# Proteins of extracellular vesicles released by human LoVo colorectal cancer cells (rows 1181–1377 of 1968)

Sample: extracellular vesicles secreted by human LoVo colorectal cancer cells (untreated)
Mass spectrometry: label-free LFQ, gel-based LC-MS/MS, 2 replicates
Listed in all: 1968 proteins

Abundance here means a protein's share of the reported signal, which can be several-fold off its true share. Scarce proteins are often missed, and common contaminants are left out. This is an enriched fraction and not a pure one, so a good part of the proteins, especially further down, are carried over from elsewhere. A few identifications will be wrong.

rank,gene,protein name,amount (ppm),found in,annotated in
1181,ECM1,Extracellular matrix protein 1,46,1/2,secreted and extracellular space
1182,GRWD1,Glutamate-rich WD repeat-containing protein 1,46,2/2,nucleus and nucleolus
1183,NDFIP2,NEDD4 family-interacting protein 2,46,1/2,endosome membrane and Golgi
1184,PTPA,Serine/threonine-protein phosphatase 2A activator,46,2/2,cytoplasm and nucleus
1185,PAPSS1,Bifunctional 3'-phosphoadenosine 5'-phosphosulfate synthase 1,46,2/2,
1186,CUL4B,Cullin-4B,46,2/2,cytoplasm and nucleus
1187,RPS28,Small ribosomal subunit protein eS28,46,2/2,cytoplasm and cytosol
1188,SNRPA1,U2 small nuclear ribonucleoprotein A',45,1/2,nucleus
1189,SGTA,Small glutamine-rich tetratricopeptide repeat-containing protein alpha,45,2/2,cytoplasm and nucleus
1190,NTSR1,Neurotensin receptor type 1,45,1/2,cell membrane and membrane raft
1191,ITGB3,Integrin beta-3,45,2/2,cell membrane and cell projection
1192,TCERG1/TCERG1L,Transcription elongation regulator 1,45,2/2,nucleus
1193,ACACA,Acetyl-CoA carboxylase 1,45,1/2,cytoplasm and cytosol
1194,RPLP1,Large ribosomal subunit protein P1,45,1/2,
1195,BOLA2,BolA-like protein 2,45,1/2,cytoplasm and nucleus
1196,PABPC4/PABPC4L,Polyadenylate-binding protein 4,45,1/2,cytoplasm
1197,COPE,Coatomer subunit epsilon,45,2/2,cytoplasm and Golgi
1198,PSMD9,26S proteasome non-ATPase regulatory subunit 9,44,2/2,
1199,SEC22B,Vesicle-trafficking protein SEC22b,44,2/2,endoplasmic reticulum and Golgi
1200,CMPK1,UMP-CMP kinase,44,1/2,nucleus and cytoplasm
1201,IL1RAP,Interleukin-1 receptor accessory protein,44,2/2,cell membrane and secreted
1202,GALNT7,N-acetylgalactosaminyltransferase 7,44,1/2,Golgi
1203,FLII,Protein flightless-1 homolog,44,2/2,nucleus and cytoplasm
1204,COPZ1,Coatomer subunit zeta-1,44,2/2,cytoplasm and Golgi
1205,TLN2,Talin-2,44,2/2,cytoplasm and cell junction
1206,SLC38A5,Sodium-coupled neutral amino acid transporter 5,44,1/2,cell membrane
1207,CD2AP,CD2-associated protein,44,2/2,cytoplasm and cytoskeleton
1208,SEC23IP,SEC23-interacting protein,44,2/2,cytoplasmic vesicle and copii-coated vesicle membrane
1209,INSR,Insulin receptor,43,2/2,cell membrane and late endosome
1210,UBE3A,Ubiquitin-protein ligase E3A,43,2/2,cytoplasm and nucleus
1211,ERP29,Endoplasmic reticulum resident protein 29,43,1/2,endoplasmic reticulum and melanosome
1212,UBA3,NEDD8-activating enzyme E1 catalytic subunit,43,2/2,
1213,TM9SF1,Transmembrane 9 superfamily member 1,43,2/2,lysosome and cytoplasmic vesicle
1214,RRM1,Ribonucleoside-diphosphate reductase large subunit,43,2/2,cytoplasm
1215,NSUN2,RNA cytosine C(5)-methyltransferase NSUN2,42,2/2,nucleus and nucleolus
1216,GLB1/GLB1L,Beta-galactosidase,42,2/2,lysosome and cytoplasm
1217,HDGF,Hepatoma-derived growth factor,42,1/2,nucleus and cytoplasm
1218,HTRA1,Serine protease HTRA1,42,2/2,cell membrane and secreted
1219,ADAR,Double-stranded RNA-specific adenosine deaminase,42,2/2,cytoplasm and nucleus
1220,PFDN2,Prefoldin subunit 2,42,2/2,nucleus and cytoplasm
1221,SF1,Splicing factor 1,42,1/2,nucleus
1222,DBNL,Drebrin-like protein,42,2/2,cytoplasm and cytoskeleton
1223,CCAR2,Cell cycle and apoptosis regulator protein 2,42,2/2,nucleus and cytoplasm
1224,NOTCH2/NOTCH2NLA,Neurogenic locus notch homolog protein 2,42,2/2,cell membrane and nucleus
1225,TUBA1C,Tubulin alpha-1C chain,42,2/2,cytoplasm and cytoskeleton
1226,SCAMP4,Secretory carrier-associated membrane protein 4,41,1/2,membrane
1227,CTBP1,C-terminal-binding protein 1,41,1/2,cytoplasm and nucleus
1228,ECPAS,Proteasome adapter and scaffold protein ECM29,41,2/2,endoplasmic reticulum and endosome
1229,SEC16A,Protein transport protein Sec16A,41,2/2,endoplasmic reticulum and Golgi
1230,PAK2,Serine/threonine-protein kinase PAK 2,41,1/2,cytoplasm and nucleus
1231,GUSB,Beta-glucuronidase,41,1/2,lysosome
1232,PRKAR2A/PRKAR2B,cAMP-dependent protein kinase type II-alpha regulatory subunit,41,2/2,cytoplasm and cell membrane
1233,CNOT1,CCR4-NOT transcription complex subunit 1,41,2/2,cytoplasm and p-body
1234,RNF213,E3 ubiquitin-protein ligase RNF213,41,1/2,cytoplasm and cytosol
1235,THUMPD1,THUMP domain-containing protein 1,41,1/2,
1236,PSPH,Phosphoserine phosphatase,41,1/2,cytoplasm and cytosol
1237,ERH,Enhancer of rudimentary homolog,41,2/2,nucleus
1238,CSDE1,Cold shock domain-containing protein E1,41,2/2,cytoplasm and stress granule
1239,DLG1,Disks large homolog 1,40,2/2,cell membrane and basolateral cell membrane
1240,DERA,Deoxyribose-phosphate aldolase,40,2/2,cytoplasm and cytoplasmic granule
1241,C4B/C4A,Complement C4-B,40,2/2,secreted and synapse
1242,LYAR,Cell growth-regulating nucleolar protein,40,1/2,nucleus and nucleolus
1243,ALDH2,"Aldehyde dehydrogenase, mitochondrial",40,2/2,mitochondrion
1244,NAE1,NEDD8-activating enzyme E1 regulatory subunit,40,2/2,cell membrane
1245,VAMP7,Vesicle-associated membrane protein 7,40,1/2,cytoplasmic vesicle and secretory vesicle membrane
1246,MATN3,Matrilin-3,40,2/2,secreted
1247,TBC1D15,TBC1 domain family member 15,40,2/2,cytoplasm
1248,ACO2,"Aconitate hydratase, mitochondrial",39,2/2,mitochondrion
1249,POP1,Ribonucleases P/MRP protein subunit POP1,39,1/2,nucleus and nucleolus
1250,GDI1,Rab GDP dissociation inhibitor alpha,39,1/2,cytoplasm and Golgi
1251,EPHB4/EPHA8,Ephrin type-B receptor 4,39,2/2,cell membrane
1252,DRG1,Developmentally-regulated GTP-binding protein 1,39,1/2,nucleus and cytoplasm
1253,STAM,Signal transducing adapter molecule 1,39,1/2,cytoplasm and early endosome membrane
1254,UBA6,Ubiquitin-like modifier-activating enzyme 6,39,2/2,
1255,ARHGAP1,Rho GTPase-activating protein 1,39,1/2,cytoplasm
1256,RPS27L,Ribosomal protein eS27-like,38,1/2,
1257,HCFC1/HCFC2,Host cell factor 1,38,1/2,cytoplasm and nucleus
1258,MCM5,DNA replication licensing factor MCM5,38,1/2,nucleus and chromosome
1259,BAIAP2,BAR/IMD domain-containing adapter protein 2,38,1/2,cytoplasm and membrane
1260,RPF2,Ribosome production factor 2 homolog,38,1/2,nucleus and nucleolus
1261,XPO5,Exportin-5,38,1/2,nucleus and cytoplasm
1262,ATP5F1A,"ATP synthase F(1) complex subunit alpha, mitochondrial",38,2/2,mitochondrion and cell membrane
1263,TNIP1,TNFAIP3-interacting protein 1,38,2/2,cytoplasm and nucleus
1264,RANBP2/RGPD5/RGPD8/…,E3 SUMO-protein ligase RanBP2,38,2/2,nucleus and nuclear pore complex
1265,NT5E,5'-nucleotidase,38,2/2,cell membrane
1266,DDX39A,ATP-dependent RNA helicase DDX39A,38,1/2,nucleus and cytoplasm
1267,SCAMP2,Secretory carrier-associated membrane protein 2,38,1/2,Golgi and recycling endosome membrane
1268,CNBP,CCHC-type zinc finger nucleic acid binding protein,38,2/2,nucleus and cytoplasm
1269,LRRFIP1,Leucine-rich repeat flightless-interacting protein 1,38,2/2,nucleus and cytoplasm
1270,PRPS2,Ribose-phosphate pyrophosphokinase 2,38,2/2,
1271,MAP2K1,Dual specificity mitogen-activated protein kinase kinase 1,38,1/2,cytoplasm and cytoskeleton
1272,HK1/HK3,Hexokinase-1,38,2/2,mitochondrion and cytoplasm
1273,DEK,Protein DEK,37,2/2,nucleus
1274,COPS3,COP9 signalosome complex subunit 3,37,1/2,cytoplasm and nucleus
1275,TUBG1/TUBG2,Tubulin gamma-1 chain,37,2/2,cytoplasm and cytoskeleton
1276,NDUFAF2,NADH dehydrogenase [ubiquinone] 1 alpha subcomplex assembly factor 2,37,2/2,mitochondrion
1277,PTK7,Inactive tyrosine-protein kinase 7,37,1/2,membrane and cell junction
1278,CANX/CLGN,Calnexin,37,1/2,endoplasmic reticulum and mitochondrion
1279,PYGM,"Glycogen phosphorylase, muscle form",37,1/2,
1280,ADSS2/ADSS1,Adenylosuccinate synthetase isozyme 2,37,2/2,cytoplasm and mitochondrion
1281,SPTBN2,"Spectrin beta chain, non-erythrocytic 2",37,2/2,cytoplasm and cytoskeleton
1282,UGGT1,UDP-glucose:glycoprotein glucosyltransferase 1,36,2/2,endoplasmic reticulum
1283,MTA2,Metastasis-associated protein MTA2,36,1/2,nucleus
1284,S100A14,Protein S100-A14,36,1/2,cytoplasm
1285,FAM120A/FAM120A2P,Constitutive coactivator of PPAR-gamma-like protein 1,36,2/2,cytoplasm and cell membrane
1286,PSMG2,Proteasome assembly chaperone 2,36,1/2,nucleus
1287,CNN2,Calponin-2,36,1/2,
1288,LIPA,Lysosomal acid lipase/cholesteryl ester hydrolase,36,1/2,lysosome
1289,TSPAN14,Tetraspanin-14,36,1/2,cell membrane
1290,LRRC57,Leucine-rich repeat-containing protein 57,36,1/2,membrane
1291,CCL15/CCL3/CCL23,C-C motif chemokine 15,36,1/2,secreted
1292,VAPA,Vesicle-associated membrane protein-associated protein A,36,2/2,endoplasmic reticulum and cell membrane
1293,PKP3,Plakophilin-3,36,2/2,nucleus and cell junction
1294,EPHA1,Ephrin type-A receptor 1,36,1/2,cell membrane
1295,LACTB2,Endoribonuclease LACTB2,35,1/2,mitochondrion
1296,TGFB1,Transforming growth factor beta-1 proprotein,35,1/2,secreted and extracellular space
1297,ANKFY1,Rabankyrin-5,35,2/2,cytoplasm and endosome membrane
1298,OAF,Out at first protein homolog,35,2/2,
1299,PDCD4,Programmed cell death protein 4,35,2/2,nucleus and cytoplasm
1300,PPME1,Protein phosphatase methylesterase 1,35,2/2,
1301,STK24,Serine/threonine-protein kinase 24,35,1/2,cytoplasm and nucleus
1302,ACBD3,Golgi resident protein GCP60,35,2/2,Golgi and mitochondrion
1303,TMEM30A,Cell cycle control protein 50A,35,1/2,membrane and cell membrane
1304,ACY1,Aminoacylase-1,34,1/2,cytoplasm
1305,GRHPR,Glyoxylate reductase/hydroxypyruvate reductase,34,1/2,
1306,NPC1,NPC intracellular cholesterol transporter 1,34,1/2,late endosome membrane and lysosome
1307,NUP93,Nuclear pore complex protein Nup93,34,2/2,nucleus and nuclear pore complex
1308,SCP2,Sterol carrier protein 2,34,1/2,peroxisome and cytoplasm
1309,NBR1,Next to BRCA1 gene 1 protein,34,2/2,cytoplasm and cytoplasmic vesicle
1310,KEAP1,Kelch-like ECH-associated protein 1,34,2/2,cytoplasm and nucleus
1311,SAFB2,Scaffold attachment factor B2,34,1/2,cytoplasm and nucleus
1312,KDM1A,Lysine-specific histone demethylase 1A,34,2/2,nucleus and chromosome
1313,SSB,Lupus La protein,33,1/2,nucleus
1314,USP39,Ubiquitin carboxyl-terminal hydrolase 39,33,2/2,nucleus
1315,SMARCC2,SWI/SNF complex subunit SMARCC2,33,1/2,nucleus
1316,SMPDL3A,Cyclic GMP-AMP phosphodiesterase SMPDL3A,33,1/2,secreted
1317,NUDT5,ADP-sugar pyrophosphatase,33,1/2,nucleus
1318,IFNGR1,Interferon gamma receptor 1,33,1/2,cell membrane
1319,MAP4K4,Mitogen-activated protein kinase kinase kinase kinase 4,33,2/2,cytoplasm
1320,SNX9,Sorting nexin-9,33,2/2,cytoplasmic vesicle membrane and cell membrane
1321,EIF3J,Eukaryotic translation initiation factor 3 subunit J,33,2/2,cytoplasm
1322,OXCT1,"Succinyl-CoA:3-ketoacid coenzyme A transferase 1, mitochondrial",33,2/2,mitochondrion
1323,IGSF3,Immunoglobulin superfamily member 3,32,2/2,membrane
1324,PGM3,Phosphoacetylglucosamine mutase,32,1/2,
1325,PSMB3,Proteasome subunit beta type-3,32,2/2,cytoplasm and nucleus
1326,CKAP5,Cytoskeleton-associated protein 5,32,2/2,cytoplasm and cytoskeleton
1327,TUBGCP2,Gamma-tubulin complex component 2,32,2/2,cytoplasm and cytoskeleton
1328,PEF1,Peflin,32,1/2,cytoplasm and endoplasmic reticulum
1329,IPO11,Importin-11,32,2/2,cytoplasm and nucleus
1330,COL17A1,Collagen alpha-1(XVII) chain,32,1/2,cell junction and hemidesmosome
1331,ALDH1A3/ALDH1A2,Retinaldehyde dehydrogenase 3,32,2/2,cytoplasm
1332,PGAM5,"Serine/threonine-protein phosphatase PGAM5, mitochondrial",32,1/2,mitochondrion
1333,SPR,Sepiapterin reductase,32,1/2,cytoplasm
1334,PTPN23,Tyrosine-protein phosphatase non-receptor type 23,32,2/2,nucleus and cytoplasm
1335,UPP1,Uridine phosphorylase 1,32,1/2,
1336,UBE2D2/UBE2D4,Ubiquitin-conjugating enzyme E2 D2,32,1/2,
1337,HIP1R,Huntingtin-interacting protein 1-related protein,31,2/2,cytoplasm and perinuclear region
1338,CUL4A,Cullin-4A,31,2/2,
1339,RBM12,RNA-binding protein 12,31,1/2,nucleus
1340,GMPR2,GMP reductase 2,31,1/2,
1341,IPO4,Importin-4,31,1/2,cytoplasm and nucleus
1342,SCFD1,Sec1 family domain-containing protein 1,31,2/2,cytoplasm and endoplasmic reticulum
1343,SUPT6H,Transcription elongation factor SPT6,31,1/2,nucleus
1344,SNTB1,Beta-1-syntrophin,31,1/2,cell membrane and sarcolemma
1345,PPIH,Peptidyl-prolyl cis-trans isomerase H,31,1/2,nucleus and cytoplasm
1346,NUP155,Nuclear pore complex protein Nup155,31,2/2,nucleus and nuclear pore complex
1347,MATN2,Matrilin-2,31,1/2,secreted
1348,UXS1,UDP-glucuronic acid decarboxylase 1,31,2/2,Golgi
1349,B4GALT5/B4GALT6,"Beta-1,4-galactosyltransferase 5",31,1/2,Golgi
1350,TPT1/TPT1P8,Translationally-controlled tumor protein,31,1/2,cytoplasm
1351,GNA13,Guanine nucleotide-binding protein subunit alpha-13,30,2/2,cell membrane and melanosome
1352,ERGIC1,Endoplasmic reticulum-Golgi intermediate compartment protein 1,30,1/2,endoplasmic reticulum and Golgi
1353,NAPG,Gamma-soluble NSF attachment protein,30,1/2,membrane and Golgi
1354,TRIP13,Pachytene checkpoint protein 2 homolog,30,2/2,
1355,SLC39A14,Metal cation symporter ZIP14,30,1/2,cell membrane and apical cell membrane
1356,CEMIP2,Cell surface hyaluronidase CEMIP2,30,2/2,cell membrane
1357,GALK2,N-acetylgalactosamine kinase,30,2/2,
1358,TRMT6,tRNA (adenine(58)-N(1))-methyltransferase non-catalytic subunit TRM6,30,1/2,nucleus
1359,GYS1/GYS2,"Glycogen [starch] synthase, muscle",30,1/2,
1360,ITCH,E3 ubiquitin-protein ligase Itchy homolog,30,2/2,cell membrane and cytoplasm
1361,PLAA,Phospholipase A-2-activating protein,29,2/2,nucleus and cytoplasm
1362,ARHGAP18,Rho GTPase-activating protein 18,29,1/2,cytoplasm
1363,EPS8L1,Epidermal growth factor receptor kinase substrate 8-like protein 1,29,1/2,cytoplasm
1364,IKBIP,Inhibitor of nuclear factor kappa-B kinase-interacting protein,29,1/2,endoplasmic reticulum
1365,MCM7,DNA replication licensing factor MCM7,29,1/2,nucleus and chromosome
1366,H2AC6/H2AC25/H2AC4,Histone H2A type 1-C,29,1/2,nucleus and chromosome
1367,RFC2,Replication factor C subunit 2,29,1/2,nucleus
1368,BYSL,Bystin,29,2/2,cytoplasm and nucleus
1369,AIFM1,"Apoptosis-inducing factor 1, mitochondrial",29,1/2,mitochondrion and cytoplasm
1370,LRBA,Lipopolysaccharide-responsive and beige-like anchor protein,29,2/2,cell membrane and endoplasmic reticulum
1371,SLC25A5/SLC25A31,ADP/ATP translocase 2,29,1/2,mitochondrion and membrane
1372,TKFC,Triokinase/FMN cyclase,29,1/2,
1373,AP1M1,AP-1 complex subunit mu-1,29,1/2,Golgi and cytoplasmic vesicle
1374,CHID1,Chitinase domain-containing protein 1,28,1/2,secreted and lysosome
1375,FSTL3,Follistatin-related protein 3,28,1/2,secreted and nucleus
1376,MFSD1,Lysosomal dipeptide transporter MFSD1,28,1/2,lysosome
1377,TRMT1,tRNA (guanine(26)-N(2))-dimethyltransferase,28,2/2,mitochondrion and nucleus